Protein content of human cerebrospinal fluid from cognitively normal older adults [1-462 of 925]

Cerebrospinal fluid was collected from cognitively normal participants who served as the reference group in a study of Alzheimer's disease and mild cognitive impairment. Proteins were digested with trypsin under denaturing conditions without depletion of abundant proteins and measured by label-free data-independent acquisition with ion-mobility separation. This fully digested material is the reference against which limited-proteolysis structural changes were judged.

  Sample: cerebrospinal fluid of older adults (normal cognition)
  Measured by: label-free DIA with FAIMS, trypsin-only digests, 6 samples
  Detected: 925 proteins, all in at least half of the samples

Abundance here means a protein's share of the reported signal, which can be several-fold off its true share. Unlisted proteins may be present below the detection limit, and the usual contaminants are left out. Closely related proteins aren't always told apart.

  ALB — 300000 ppm
  PTGDS — 160000 ppm
  TTR — 63000 ppm
  IGKC — 55000 ppm
  CST3 — 40000 ppm
  TF — 39000 ppm
  IGHG1 — 29000 ppm
  CLU — 19000 ppm
  DKK3 — 18000 ppm
  IGHA1 — 13000 ppm
  ORM1 — 11000 ppm
  APOA1 — 10000 ppm
  HPX — 9900 ppm
  APOD — 9600 ppm
  IGLL5 — 8800 ppm
  IGLC3 — 8100 ppm
  IGHG2 — 7500 ppm
  SERPINA1 — 6400 ppm
  APOE — 5200 ppm
  SCG5 — 5100 ppm
  A1BG — 4300 ppm
  AZGP1 — 4100 ppm
  C3 — 4100 ppm
  APOA2 — 3900 ppm
  IGKV3-20 — 3500 ppm
  B2M — 3400 ppm
  AHSG — 3100 ppm
  KLK6 — 2900 ppm
  GSN — 2900 ppm
  RNASE1 — 2900 ppm
  APLP1 — 2900 ppm
  IGKV3-7 — 2600 ppm
  APOA4 — 2500 ppm
  FAM3C — 2500 ppm
  AGT — 2400 ppm
  LYNX1 — 2400 ppm
  NCAM1 — 2400 ppm
  SPP1 — 2400 ppm
  PRNP — 2200 ppm
  FBLN1 — 2200 ppm
  C4B — 2100 ppm
  HP — 2100 ppm
  BCAN — 2100 ppm
  GC — 1900 ppm
  SERPINF1 — 1900 ppm
  CHGB — 1800 ppm
  IGFBP7 — 1800 ppm
  APOH — 1800 ppm
  CFH — 1800 ppm
  SOD3 — 1600 ppm
  KNG1 — 1500 ppm
  B4GAT1 — 1500 ppm
  CHGA — 1400 ppm
  ORM2 — 1400 ppm
  A2M — 1400 ppm
  C1QB — 1400 ppm
  CFB — 1400 ppm
  FGB — 1300 ppm
  F2 — 1300 ppm
  CHL1 — 1300 ppm
  HRG — 1300 ppm
  CD59 — 1200 ppm
  ITIH4 — 1200 ppm
  NELL2 — 1200 ppm
  IGKV3D-11 — 1200 ppm
  COL1A2 — 1100 ppm
  CLEC3B — 1100 ppm
  PCSK1N — 1100 ppm
  SERPINC1 — 1100 ppm
  IGF2 — 990 ppm
  THY1 — 980 ppm
  C1S — 960 ppm
  FN1 — 950 ppm
  CADM3 — 950 ppm
  CADM4 — 940 ppm
  IGFBP6 — 920 ppm
  NPTXR — 900 ppm
  RBP4 — 890 ppm
  TAFA5 — 850 ppm
  FGA — 830 ppm
  OGN — 820 ppm
  IGHG4 — 820 ppm
  CUTA — 820 ppm
  APP — 760 ppm
  DAG1 — 750 ppm
  PSAP — 720 ppm
  NRCAM — 690 ppm
  CLSTN1 — 680 ppm
  NPC2 — 670 ppm
  C7 — 660 ppm
  CD14 — 650 ppm
  LSAMP — 650 ppm
  VTN — 620 ppm
  IGHG3 — 620 ppm
  EFEMP1 — 610 ppm
  CP — 590 ppm
  NICOL1 — 590 ppm
  CD44 — 580 ppm
  LYZ — 550 ppm
  SPARCL1 — 550 ppm
  SCG3 — 540 ppm
  YJU2 — 540 ppm
  SEMA7A — 530 ppm
  SCRG1 — 530 ppm
  SERPINA3 — 520 ppm
  SEZ6L2 — 510 ppm
  TIMP1 — 500 ppm
  IGKV4-1 — 500 ppm
  PLG — 500 ppm
  SOD1 — 500 ppm
  NEGR1 — 480 ppm
  CNTN1 — 480 ppm
  NTM — 480 ppm
  AMBP — 470 ppm
  SERPING1 — 470 ppm
  LGALS3BP — 460 ppm
  CFI — 460 ppm
  LUM — 460 ppm
  APOC3 — 450 ppm
  PKM — 440 ppm
  ENPP2 — 430 ppm
  PCOLCE — 430 ppm
  LY6H — 420 ppm
  GM2A — 420 ppm
  LRG1 — 400 ppm
  IGFBP2 — 400 ppm
  SCG2 — 400 ppm
  KLKB1 — 390 ppm
  CNDP1 — 380 ppm
  ECM1 — 380 ppm
  VGF — 380 ppm
  ITIH2 — 370 ppm
  OMG — 360 ppm
  IGKV3D-20 — 360 ppm
  SHISA5 — 340 ppm
  C1R — 330 ppm
  C1QC — 330 ppm
  FGFR2 — 330 ppm
  PROS1 — 330 ppm
  OPCML — 330 ppm
  L1CAM — 310 ppm
  CPE — 310 ppm
  LYVE1 — 310 ppm
  CRTAC1 — 310 ppm
  CTSD — 290 ppm
  CSF1R — 290 ppm
  MCAM — 290 ppm
  IGHM — 290 ppm
  APLP2 — 270 ppm
  TMSB4X — 270 ppm
  TPI1 — 270 ppm
  C9 — 260 ppm
  NCAM2 — 260 ppm
  CD55 — 260 ppm
  RARRES2 — 250 ppm
  RNASE4 — 250 ppm
  CTSH — 250 ppm
  SIRPA — 250 ppm
  APOM — 250 ppm
  NBL1 — 250 ppm
  CFHR1 — 240 ppm
  CST6 — 240 ppm
  DCN — 240 ppm
  IGFBP3 — 240 ppm
  SPON1 — 240 ppm
  IGHV1-2 — 230 ppm
  IGLV1-47 — 230 ppm
  CHI3L1 — 230 ppm
  COL6A1 — 220 ppm
  CNTN2 — 220 ppm
  PTN — 210 ppm
  CDH2 — 210 ppm
  IGLV7-46 — 210 ppm
  AFM — 210 ppm
  IGHV3-15 — 210 ppm
  NCAN — 210 ppm
  SPARC — 210 ppm
  HSPG2 — 210 ppm
  FGG — 200 ppm
  C2 — 200 ppm
  IGKV3D-15 — 200 ppm
  ITIH1 — 200 ppm
  NPDC1 — 200 ppm
  ALCAM — 200 ppm
  MMP16 — 200 ppm
  C8A — 190 ppm
  ACTB — 190 ppm
  KY — 190 ppm
  HSPA5 — 190 ppm
  IGHV3-30 — 190 ppm
  CARTPT — 190 ppm
  TIMP2 — 190 ppm
  IGHV6-1 — 190 ppm
  SORCS3 — 180 ppm
  MGP — 180 ppm
  NXPH4 — 180 ppm
  NEO1 — 180 ppm
  AXL — 180 ppm
  GPX3 — 170 ppm
  IGSF8 — 170 ppm
  C6 — 170 ppm
  PAM — 170 ppm
  CACNA2D1 — 170 ppm
  PENK — 170 ppm
  FBLN5 — 170 ppm
  MIF — 160 ppm
  ICOSLG — 160 ppm
  SAA4 — 160 ppm
  NRN1 — 160 ppm
  SERPIND1 — 160 ppm
  F12 — 160 ppm
  IGLV1-40 — 150 ppm
  SPOCK2 — 150 ppm
  MAN1A1 — 150 ppm
  CCN3 — 150 ppm
  SLPI — 150 ppm
  CDH13 — 150 ppm
  IGHV1-69 — 140 ppm
  AGA — 140 ppm
  PTPRZ1 — 140 ppm
  CADM2 — 140 ppm
  FSTL1 — 140 ppm
  IGHV3-21 — 140 ppm
  LGALS1 — 140 ppm
  SPOCK1 — 140 ppm
  RNASE6 — 140 ppm
  SERPINF2 — 140 ppm
  PEBP1 — 140 ppm
  RGMB — 140 ppm
  CTSB — 140 ppm
  SLIT1 — 140 ppm
  PEBP4 — 140 ppm
  NFASC — 130 ppm
  TNFRSF21 — 130 ppm
  YIPF3 — 130 ppm
  CFD — 130 ppm
  ADGRL1 — 130 ppm
  IGHV3-7 — 130 ppm
  APOC2 — 130 ppm
  ABCA2 — 130 ppm
  ADAM28 — 130 ppm
  IGHV1-18 — 120 ppm
  FCGR3A — 120 ppm
  IGHA2 — 120 ppm
  RNASET2 — 120 ppm
  ECRG4 — 120 ppm
  PTPRN2 — 120 ppm
  IGHV3-49 — 120 ppm
  IGLV3-19 — 120 ppm
  ENDOD1 — 120 ppm
  MEGF10 — 120 ppm
  VSTM2B — 120 ppm
  EFCAB14 — 120 ppm
  ATRN — 110 ppm
  ANG — 110 ppm
  INAFM1 — 110 ppm
  MOG — 110 ppm
  TGFBI — 110 ppm
  FMOD — 110 ppm
  PTPRN — 110 ppm
  SEZ6 — 110 ppm
  SST — 110 ppm
  ALDOC — 110 ppm
  SPOCK3 — 110 ppm
  IGLV8-61 — 110 ppm
  SEZ6L — 100 ppm
  C8B — 100 ppm
  RGMA — 100 ppm
  LTBP4 — 100 ppm
  NPY — 100 ppm
  IGHV5-10-1 — 100 ppm
  COL1A1 — 100 ppm
  JAM3 — 100 ppm
  GRN — 100 ppm
  ITM2B — 100 ppm
  RTN4RL2 — 98 ppm
  TMEM25 — 97 ppm
  MEGF8 — 97 ppm
  FSTL5 — 97 ppm
  FETUB — 96 ppm
  FCGBP — 95 ppm
  F10 — 95 ppm
  MARCKS — 94 ppm
  C1RL — 94 ppm
  WFIKKN2 — 94 ppm
  ALDOA — 92 ppm
  EPHA4 — 92 ppm
  CFHR2 — 92 ppm
  COL6A3 — 91 ppm
  PGLYRP2 — 90 ppm
  CELSR2 — 89 ppm
  GOT1 — 88 ppm
  PTPRD — 88 ppm
  NPTX1 — 88 ppm
  PDIA4 — 88 ppm
  PLOD1 — 87 ppm
  TWSG1 — 87 ppm
  IGHV4-34 — 87 ppm
  DDAH1 — 86 ppm
  TMSB10 — 86 ppm
  GFRA2 — 86 ppm
  MST1 — 86 ppm
  IGLV3-21 — 86 ppm
  CTSZ — 85 ppm
  DDR1 — 83 ppm
  SERPINB6 — 83 ppm
  CSF1 — 83 ppm
  IGLV3-10 — 83 ppm
  EFEMP2 — 82 ppm
  MANSC1 — 82 ppm
  ISLR — 80 ppm
  CAMK2A — 79 ppm
  MT2A — 78 ppm
  EFNB2 — 78 ppm
  RECK — 77 ppm
  SERPINI1 — 76 ppm
  HABP2 — 76 ppm
  CD248 — 75 ppm
  CADM1 — 74 ppm
  MDGA1 — 74 ppm
  LAMP2 — 74 ppm
  FBN1 — 73 ppm
  C5 — 73 ppm
  VCAN — 73 ppm
  CD84 — 72 ppm
  LRP1 — 72 ppm
  MASP1 — 71 ppm
  COL18A1 — 71 ppm
  NPPC — 71 ppm
  OAF — 70 ppm
  LMAN2 — 70 ppm
  NUCB1 — 69 ppm
  SELENBP1 — 69 ppm
  CD163 — 69 ppm
  CLEC11A — 69 ppm
  PVR — 69 ppm
  DEFA3 — 69 ppm
  PCDH1 — 68 ppm
  APOC1 — 68 ppm
  SELL — 68 ppm
  NECTIN1 — 68 ppm
  JCHAIN — 68 ppm
  GPC1 — 68 ppm
  VEGFA — 68 ppm
  FBLN2 — 67 ppm
  TGOLN2 — 67 ppm
  IGFBP5 — 67 ppm
  KIT — 67 ppm
  SUSD5 — 67 ppm
  FGFR3 — 66 ppm
  PTPRS — 66 ppm
  IDS — 66 ppm
  GNPTG — 65 ppm
  PI16 — 65 ppm
  MDH1 — 64 ppm
  ICAM5 — 64 ppm
  ITIH5 — 63 ppm
  SULF2 — 63 ppm
  PROCR — 63 ppm
  NID2 — 63 ppm
  SV2B — 62 ppm
  EPDR1 — 62 ppm
  PCSK1 — 62 ppm
  PRG4 — 62 ppm
  DGCR2 — 61 ppm
  IGHV3-13 — 60 ppm
  COL4A2 — 60 ppm
  PDGFB — 60 ppm
  PPIA — 60 ppm
  CNTNAP4 — 60 ppm
  IGKV2D-29 — 60 ppm
  OLFML3 — 60 ppm
  PLXDC2 — 59 ppm
  CPQ — 59 ppm
  IGKV2-24 — 59 ppm
  CHRD — 58 ppm
  SLITRK1 — 58 ppm
  GAPDH — 57 ppm
  SPINT1 — 57 ppm
  NRXN2 — 56 ppm
  F5 — 56 ppm
  PCDH10 — 55 ppm
  GPR37 — 55 ppm
  VSTM2A — 55 ppm
  PRKCSH — 55 ppm
  EFNA5 — 55 ppm
  DPP7 — 55 ppm
  MFAP4 — 55 ppm
  HBA1 — 55 ppm
  SERPINA6 — 54 ppm
  PTPRF — 54 ppm
  VCAM1 — 54 ppm
  RTN4R — 54 ppm
  SEMA6A — 54 ppm
  PLTP — 54 ppm
  IGHV3-43D — 54 ppm
  PRDX1 — 53 ppm
  CD320 — 53 ppm
  CALR — 53 ppm
  MMP2 — 53 ppm
  CALY — 52 ppm
  ANGPTL7 — 52 ppm
  PPIB — 52 ppm
  BPNT2 — 52 ppm
  CCN2 — 51 ppm
  FAT2 — 51 ppm
  FSTL4 — 51 ppm
  PLXNB2 — 50 ppm
  VASN — 50 ppm
  FGFR1 — 50 ppm
  LTBP2 — 50 ppm
  PGAM1 — 50 ppm
  AGRN — 50 ppm
  NRXN1 — 49 ppm
  SPINT2 — 49 ppm
  BAMBI — 49 ppm
  EFNA1 — 49 ppm
  ROBO1 — 49 ppm
  NDRG2 — 48 ppm
  PIK3IP1 — 48 ppm
  QSOX1 — 48 ppm
  HTRA1 — 47 ppm
  ACVR1B — 47 ppm
  AP2B1 — 47 ppm
  F9 — 47 ppm
  CNTFR — 46 ppm
  CFHR3 — 46 ppm
  CLSTN3 — 46 ppm
  SDF4 — 46 ppm
  CTSL — 46 ppm
  IGHV2-26 — 45 ppm
  CTBS — 45 ppm
  ADGRB2 — 45 ppm
  GALNT2 — 45 ppm
  IGHV4-28 — 45 ppm
  IGHV3-74 — 44 ppm
  DCC — 44 ppm
  LDLR — 44 ppm
  ATP6AP1 — 44 ppm
  ADAM22 — 44 ppm
  TMEM132D — 44 ppm
  CTSF — 44 ppm
  C4BPA — 43 ppm
  ADAMDEC1 — 41 ppm
  IGKV2-30 — 41 ppm
  CNTN4 — 41 ppm
  IGHV2-70D — 41 ppm
  SMOC1 — 40 ppm
  NID1 — 40 ppm
  TPP1 — 40 ppm
  CCL14 — 40 ppm
  GPR158 — 40 ppm
  RELN — 39 ppm
  PRCP — 39 ppm
  NOTCH2 — 39 ppm
  PON1 — 38 ppm
  LSR — 38 ppm
  NRXN3 — 38 ppm
  LAMB1 — 38 ppm
  IGFBP4 — 38 ppm
  ADH5 — 38 ppm
  IGKV1-8 — 38 ppm

Besides albumin, the most abundant proteins include prostaglandin-H2 D-isomerase, transthyretin and cystatin-C, which are made largely within the brain, meninges and choroid plexus, so they are proportionally richer in CSF than in blood. Neural proteins such as NCAM1, brevican, APLP1, neuroendocrine protein 7B2 and secretogranin-1 are also detected, alongside plasma-derived immunoglobulins, apolipoproteins and complement.